TAP2 (Antigen peptide transporter 2) in Homo sapiens (entries 1 to 248 of 746)

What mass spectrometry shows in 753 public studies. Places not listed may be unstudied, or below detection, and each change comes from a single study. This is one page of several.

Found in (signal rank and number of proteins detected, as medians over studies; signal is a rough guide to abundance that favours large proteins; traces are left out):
• CD4+ CAR-T cells: rank 190 of 5100 (1 study)
• macrophages: rank 210 of 3600 (2 studies, 110 to 300)
• CHME3 cells: rank 340 of 3800 (1 study)
• CD8+ CAR-T cells: rank 460 of 6400 (1 study)
• THP-1 cells (Homo sapiens with Mycobacterium marinum): rank 400 of 3100 (1 study)
• SU.86.86 cells: rank 730 of 7900 (1 study)
• induced regulatory T cells: rank 490 of 3500 (1 study)
• OV231 cells: rank 720 of 7200 (1 study)
• MUTZ-3 cells: rank 570 of 4200 (1 study)
• memory T cells: rank 660 of 5500 (1 study)
• CD4+ T cells: rank 650 of 5200 (4 studies, 260 to 1000)
• pericytes: rank 730 of 6500 (1 study)
• astrocytes: rank 700 of 5600 (1 study)
• intestine: rank 480 of 2600 (1 study)
• intervertebral disc (Homo sapiens with Mycobacterium tuberculosis): rank 360 of 1400 (1 study)
• MCF7-TR cells: rank 540 of 3100 (1 study)
• SeAx cells: rank 570 of 3500 (1 study)
• lymphoblastoid cells: rank 590 of 3600 (2 studies, 360 to 810)
• SW1990 cells: rank 840 of 7000 (1 study)
• PEO1 cells: rank 800 of 6300 (1 study)
• activated CD4+ T cells: rank 600 of 3400 (1 study)
• JJN-3 cells: rank 960 of 8400 (1 study)
• N/TERT-1 keratinocytes: rank 880 of 6900 (1 study)
• T cells: rank 710 of 4200 (6 studies, 380 to 1100)
• perirhinal cortex: rank 770 of 4900 (1 study)
• skin tumor: rank 900 of 6500 (1 study)
• SCaBER cells: rank 850 of 5400 (1 study)
• pleura: rank 860 of 5500 (1 study)
• astrocytes (Homo sapiens with Severe acute respiratory syndrome coronavirus 2): rank 920 of 5600 (1 study)
• bone marrow plasma cells: rank 860 of 4900 (2 studies, 630 to 1100)
• pericytes (Homo sapiens with Human immunodeficiency virus 1 with Severe acute respiratory syndrome coronavirus 2): rank 1000 of 6500 (1 study)
• HFF-1 cells (Homo sapiens with Human betaherpesvirus 5): rank 900 of 5100 (1 study)
• skin dermal-epidermal junction: rank 390 of 920 (1 study)
• pericytes (Homo sapiens with Severe acute respiratory syndrome coronavirus 2): rank 1000 of 6500 (1 study)
• NCI-H23 cells: rank 940 of 5400 (2 studies, 410 to 1500)
• valve interstitial cells: rank 1100 of 7600 (1 study)
• astrocytes (Homo sapiens with Human immunodeficiency virus 1 with Severe acute respiratory syndrome coronavirus 2): rank 960 of 5600 (1 study)
• RMG-1 cells: rank 660 of 2500 (1 study)
• cultured cancer cells: rank 1200 of 8300 (1 study)
• hepatic stellate cells: rank 1100 of 6400 (1 study)
• circulating osteoprogenitor cells: rank 720 of 2900 (1 study)
• oral squamous cell carcinoma: rank 930 of 4600 (1 study)
• LP-1 cells: rank 1300 of 8100 (1 study)
• bile duct: rank 960 of 4600 (1 study)
• CD8+ T cells: rank 690 of 2400 (4 studies, 540 to 790)
• esophageal epithelium: rank 720 of 2500 (1 study)
• gastric tumor tissue immune cells: rank 600 of 1600 (1 study)
• liver sinusoidal endothelial cells: rank 1200 of 6800 (1 study)
• HEL cells: rank 1100 of 5500 (1 study)
• MKN45 cells: rank 740 of 2400 (1 study)
• naive T cells: rank 1100 of 5400 (1 study)
• PNT1A cells: rank 1100 of 5300 (1 study)
• proximal tubular epithelial cells: rank 1200 of 6400 (1 study)
• SCC-25 cells: rank 890 of 3300 (1 study)
• CD4+CCR6+ T cells: rank 1100 of 5000 (1 study)
• umbilical cord blood: rank 740 of 2200 (1 study)
• gastric tumor tissue: rank 620 of 1500 (1 study)
• glioma stem cells: rank 1400 of 7000 (3 studies, 1000 to 5100)
• monocyte-derived macrophages: rank 1100 of 5000 (8 studies, middle half 680 to 1200)
• LS1034 cells: rank 1400 of 7900 (1 study)
• SD-1 cells: rank 1200 of 5700 (1 study)
• SNU-423 cells: rank 1300 of 6600 (1 study)
• KG-1a cells: rank 1300 of 6000 (1 study)
• NCI-H929 cells: rank 1500 of 8500 (1 study)
• thymus: rank 910 of 3100 (1 study)
• granulosa cells: rank 1000 of 4000 (4 studies, 970 to 1400)
• lung alveoli: rank 680 of 1700 (1 study)
• KM12SM cells: rank 1400 of 6700 (1 study)
• jejunal enterocytes: rank 1300 of 6200 (1 study)
• CD3+ T cells: rank 940 of 3100 (1 study)
• OV81.2 cells: rank 1400 of 7200 (1 study)
• peripheral blood mononuclear cells: rank 1300 of 5900 (5 studies, 590 to 3000)
• monocytes (Homo sapiens with Zika virus): rank 910 of 2800 (1 study)
• head and neck squamous cell carcinoma tumor: rank 1600 of 9200 (1 study)
• patient-derived tumoroids: rank 1400 of 6600 (1 study)
• tumor pericytes: rank 1300 of 5600 (1 study)
• SW1463 cells: rank 1600 of 8600 (1 study)
• Burkitt lymphoma tumor: rank 1200 of 4900 (1 study)
• K029A cells: rank 1400 of 6600 (1 study)
• melanoma: rank 1400 of 6100 (2 studies, 1200 to 1600)
• nasal epithelium ALI culture (Homo sapiens with Severe acute respiratory syndrome coronavirus 2): rank 1200 of 4300 (1 study)
• esophagus: rank 1200 of 4600 (4 studies, 560 to 3500)
• OCI-Ly1 cells: rank 1600 of 7900 (1 study)
• triple-negative breast cancer cells: rank 860 of 2300 (1 study)
• SET-2 cells: rank 1400 of 5900 (1 study)
• regulatory T cells: rank 1000 of 3100 (1 study)
• Calu-3 cells: rank 1600 of 7400 (2 studies, 1200 to 2000)
• intermediate monocytes: rank 1200 of 4100 (1 study)
• osteoblasts: rank 1500 of 7100 (1 study)
• KYSE-270 cells: rank 1700 of 8300 (1 study)
• THP-1 macrophages: rank 1300 of 5200 (8 studies, middle half 1200 to 1800)
• GSC456 glioblastoma stem cells: rank 1500 of 7000 (1 study)
• thyroid: rank 820 of 1900 (1 study)
• rectal cancer: rank 1200 of 4000 (1 study)
• pancreatic tumor epithelium: rank 1100 of 3200 (1 study)
• ileum: rank 1100 of 3500 (1 study)
• placenta barrier model: rank 1600 of 7000 (1 study)
• ovarian tumor: rank 1600 of 7300 (3 studies, 1300 to 1600)
• lung tumor: rank 1200 of 4100 (4 studies, 950 to 2100)
• platelets: rank 1100 of 3300 (6 studies, 580 to 1300)
• skin: rank 1200 of 3700 (7 studies, 860 to 2600)
• breast tumor: rank 1200 of 4100 (5 studies, 350 to 2000)
• hCMEC/D3 cells: rank 1100 of 3200 (1 study)
• HSMM-C3 cells: rank 1200 of 4100 (1 study)
• nasal mucosa: rank 1200 of 4000 (1 study)
• Hs 578T cells: rank 1500 of 5800 (1 study)
• epidermal keratinocytes: rank 1100 of 3400 (2 studies, 1100 to 1200)
• H226 cells: rank 1100 of 3100 (1 study)
• colon goblet cells: rank 1700 of 6800 (1 study)
• metastatic pancreatic ductal adenocarcinoma tumor: rank 1700 of 7000 (1 study)
• peripheral blood AML blasts: rank 1500 of 5500 (1 study)
• liver metastasis: rank 1700 of 7000 (1 study)
• EOL-1 cells: rank 1600 of 5900 (1 study)
• liver spheroids: rank 1600 of 5900 (1 study)
• nasal epithelium ALI culture: rank 1400 of 4300 (1 study)
• KG-1 cells: rank 1600 of 6000 (1 study)
• OPM-2 cells: rank 1900 of 8100 (1 study)
• NUGC-4 cells: rank 1000 of 2300 (1 study)
• duodenum: rank 820 of 1500 (1 study)
• KM12C cells: rank 1800 of 6800 (1 study)
• chronic lymphocytic leukemia cells: rank 1300 of 3800 (3 studies, 830 to 1400)
• THP-1 macrophages (Homo sapiens with Vaccinia virus): rank 1800 of 7200 (1 study)
• Calu-3 cells (Homo sapiens with Severe acute respiratory syndrome coronavirus 2): rank 1900 of 7400 (4 studies, 1500 to 2700)
• mature monocyte-derived dendritic cells: rank 1300 of 3800 (1 study)
• MDA-MB-415 cells: rank 1400 of 4000 (1 study)
• conventional CD4+ T cells: rank 1200 of 3000 (1 study)
• glioblastoma stem cells: rank 1200 of 2900 (2 studies, 710 to 1600)
• MDA-MB-435 cells: rank 980 of 2000 (1 study)
• OE33 cells: rank 1500 of 4600 (2 studies, 1400 to 1600)
• Panc 10.05 cells: rank 1600 of 5500 (1 study)
• jejunal mucosa: rank 1800 of 6400 (1 study)
• cultured breast cell line: rank 1900 of 6900 (1 study)
• HFFF-TERT fibroblasts (Homo sapiens with human cytomegalovirus): rank 1700 of 5800 (1 study)
• organotypic epidermis: rank 1800 of 6700 (1 study)
• mature scar: rank 840 of 1400 (1 study)
• NALM-6 cells: rank 2000 of 8100 (1 study)
• olfactory mucosa: rank 1300 of 3300 (1 study)
• HGEK-16 gingival keratinocytes (Homo sapiens with Aggregatibacter actinomycetemcomitans): rank 1300 of 3300 (1 study)
• craniopharyngioma: rank 1400 of 3600 (1 study)
• mesenchymal stem cells: rank 1800 of 6300 (3 studies, 1400 to 3200)
• acute myeloid leukemia cells: rank 1500 of 4300 (1 study)
• NCI-H2030 cells: rank 1700 of 5600 (2 studies, 990 to 2500)
• pancreatic tumor: rank 1700 of 5100 (4 studies, 1200 to 4800)
• KGN cells: rank 1600 of 4600 (2 studies, 1500 to 1600)
• LS180 cells: rank 2500 of 11000 (1 study)
• BT-549 cells: rank 2000 of 7000 (1 study)
• osteosarcoma cells: rank 2000 of 7100 (1 study)
• peripheral blood leukemia cells: rank 1800 of 5600 (3 studies, 1600 to 1800)
• HFE145 cells: rank 1200 of 2400 (1 study)
• CD34+ hematopoietic stem/progenitor cells: rank 2000 of 7000 (1 study)
• ME-1 cells: rank 1800 of 5800 (1 study)
• DKFZ-BT66 cells: rank 1800 of 5700 (1 study)
• monocyte-derived mature dendritic cells (Homo sapiens with Human alphaherpesvirus 2): rank 1500 of 3900 (1 study)
• enteroids: rank 1900 of 6300 (1 study)
• THP-1 cells: rank 1600 of 4800 (16 studies, middle half 960 to 2200)
• kidney tubules: rank 1700 of 5000 (1 study)
• pancreatic neuroendocrine neoplasm: rank 2000 of 7000 (1 study)
• metastatic tumor: rank 1100 of 2100 (1 study)
• distal colon: rank 950 of 1600 (1 study)
• OKF6/TERT1 cells: rank 1600 of 4100 (1 study)
• limbal epithelial stem cells: rank 1600 of 4100 (1 study)
• kidney tubular epithelial cells: rank 2300 of 9200 (1 study)
• kidney: rank 1700 of 4600 (2 studies, 600 to 2700)
• colon mucosa: rank 1600 of 4200 (3 studies, 1500 to 2200)
• blood platelets: rank 1100 of 1900 (3 studies, 950 to 1100)
• lung: rank 1700 of 4700 (7 studies, 1300 to 3700)
• MM6 cells: rank 1900 of 5900 (1 study)
• MDA-MB-468 cells: rank 2000 of 6700 (3 studies, 1500 to 3300)
• SaOS-2 cells: rank 1800 of 5400 (2 studies, 1800 to 1900)
• monocyte-derived mature dendritic cells (Homo sapiens with Human alphaherpesvirus 1): rank 1600 of 3900 (1 study)
• MCF7 and T47D cells: rank 2100 of 7400 (1 study)
• monocyte-derived mature dendritic cells: rank 1600 of 3900 (1 study)
• EGI-1 cells: rank 1900 of 5800 (1 study)
• gastric cancer cell lines: rank 2200 of 7500 (1 study)
• A431 cells: rank 2200 of 7900 (3 studies, 1900 to 3100)
• tumor-associated macrophages: rank 1700 of 4700 (2 studies, 1100 to 2300)
• urinary bladder: rank 1700 of 4600 (1 study)
• LS174T cells: rank 2000 of 6000 (1 study)
• alveoli: rank 950 of 1400 (1 study)
• LX-2 cells: rank 2200 of 7300 (2 studies, 1600 to 2800)
• 1BR3-hTERT cells: rank 2200 of 7400 (1 study)
• mesangial cells: rank 2100 of 6800 (1 study)
• HGEK-16 gingival keratinocytes (Homo sapiens with Aggregatibacter aphrophilus): rank 1500 of 3300 (1 study)
• NB1 cells: rank 2400 of 8300 (2 studies, 1600 to 3100)
• proximal colon: rank 1000 of 1600 (1 study)
• blood: rank 1500 of 3400 (1 study)
• mature monocyte-derived dendritic cells (Homo sapiens with human herpesvirus 2): rank 1600 of 3800 (1 study)
• QH cells: rank 1600 of 3500 (1 study)
• HMy2.C1R cells: rank 2300 of 7700 (1 study)
• epidermis: rank 1300 of 2600 (1 study)
• breast: rank 2000 of 5900 (1 study)
• HGEK-16 gingival keratinocytes (Homo sapiens with Aggregatibacter aphrophilus with Aggregatibacter actinomycetemcomitans): rank 1500 of 3300 (1 study)
• HBLAK cells: rank 1300 of 2400 (1 study)
• mature monocyte-derived dendritic cells (Homo sapiens with human herpesvirus 1): rank 1600 of 3800 (1 study)
• B cells: rank 1800 of 4400 (2 studies, 1300 to 2200)
• glioblastoma cells: rank 2200 of 6800 (4 studies, 1600 to 3200)
• MNT-1 cells: rank 2000 of 5800 (2 studies, 1800 to 2200)
• bronchoalveolar lavage fluid: rank 1800 of 4600 (1 study)
• exocrine pancreas parenchyma: rank 2000 of 5900 (1 study)
• blood neutrophils: rank 1700 of 4000 (7 studies, 1200 to 2600)
• SNU-387 cells: rank 2100 of 6300 (2 studies, 1400 to 2800)
• epithelium overlying fibroblastic foci: rank 1300 of 2500 (1 study)
• 3D bone model: rank 1600 of 3300 (1 study)
• colorectal tumor: rank 1700 of 4000 (5 studies, 1200 to 2000)
• iPSC-derived astrocytes: rank 2200 of 6800 (4 studies, 580 to 3200)
• WI-38 cells: rank 1400 of 2500 (1 study)
• HEL92.1.7 cells: rank 2100 of 5800 (1 study)
• RPMI-8226 cells: rank 2100 of 6200 (2 studies, 1800 to 2500)
• gastric tumor stroma: rank 1100 of 1500 (1 study)
• Ramos cells: rank 2200 of 6600 (3 studies, 2100 to 2800)
• lung adenocarcinoma cells: rank 2300 of 7100 (2 studies, 770 to 3800)
• HFF-1 cells: rank 2300 of 7200 (2 studies, 2200 to 2400)
• bladder cancer cell lines: rank 1900 of 4900 (1 study)
• Mono-Mac-6 cells: rank 2100 of 6000 (1 study)
• iPSC-derived astrocytes (Homo sapiens with JC polyomavirus): rank 2400 of 7600 (1 study)
• CD34+ bone marrow cells: rank 1800 of 4100 (1 study)
• tumor: rank 2200 of 6200 (1 study)
• skin-derived mast cells: rank 1800 of 4100 (1 study)
• pancreatic stellate cells: rank 1800 of 4200 (1 study)
• Capan-2 cells: rank 2000 of 4900 (1 study)
• NCI-H1975 cells: rank 2500 of 7900 (1 study)
• neutrophils: rank 1600 of 3200 (3 studies, 1200 to 2400)
• JeKo-1 cells: rank 2100 of 5500 (1 study)
• intestinal epithelial cell monolayers: rank 2100 of 5500 (1 study)
• mobilized peripheral blood CD34+ cells: rank 2600 of 8300 (1 study)
• HL-60 cells: rank 2000 of 4800 (2 studies, 1700 to 2300)
• SKM-1 cells: rank 2200 of 6000 (1 study)
• PSN1 cells: rank 2700 of 8900 (1 study)
• high-grade glioma: rank 2000 of 4600 (1 study)
• MDA-MB-231 cells: rank 2100 of 5100 (19 studies, middle half 1500 to 2600)
• podocytes: rank 1600 of 2900 (1 study)
• Caco-2 cells (Homo sapiens with Severe acute respiratory syndrome coronavirus 2): rank 2500 of 7400 (1 study)
• keratinocytes: rank 1900 of 4100 (6 studies, 670 to 2700)
• meibomian gland carcinoma cells: rank 1800 of 3800 (1 study)
• bronchial epithelial cells: rank 1800 of 3600 (2 studies, 1000 to 2500)
• cholangiocytes: rank 2500 of 7500 (1 study)
• GAMG cells: rank 2500 of 7000 (2 studies, 2300 to 2600)
• bone marrow mesenchymal stem cells: rank 2200 of 5500 (2 studies, 1800 to 2600)
• HGEK-16 gingival keratinocytes: rank 1700 of 3100 (1 study)
• MM.1S cells: rank 2200 of 5400 (7 studies, 1600 to 2900)
• AML blasts: rank 2300 of 5800 (2 studies, 1300 to 3200)
• fibroblasts: rank 2500 of 7000 (4 studies, 1200 to 3000)
• diffuse intrinsic pontine glioma cells: rank 1700 of 3300 (1 study)
• H441 cells: rank 2200 of 5200 (2 studies, 1200 to 3200)
• low-grade serous ovarian carcinoma cell lines: rank 2200 of 5500 (1 study)
• ovarian carcinoma: rank 2000 of 4400 (1 study)
• colon: rank 2000 of 4400 (6 studies, 400 to 4000)
• adrenal gland: rank 2400 of 6300 (3 studies, 2300 to 2800)